Putative glutamine-dependent NAD(+) synthetase (SPCC553.02) in Schizosaccharomyces pombe

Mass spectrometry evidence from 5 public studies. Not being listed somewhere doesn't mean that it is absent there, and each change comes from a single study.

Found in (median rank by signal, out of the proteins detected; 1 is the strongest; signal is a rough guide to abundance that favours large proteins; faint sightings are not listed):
  cultured cells [rank 930 of 2400 (3 studies, 780 to 1400)]

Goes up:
  Schizosaccharomyces pombe whole-cell lysates; phosphate-free medium for 24 h vs before starvation: 1.4-fold
  culture medium of Schizosaccharomyces pombe cells grown in defined synthetic medium for 12 h; phosphate starvation for 12 h vs phosphate-replete medium: 2.5-fold (n=3)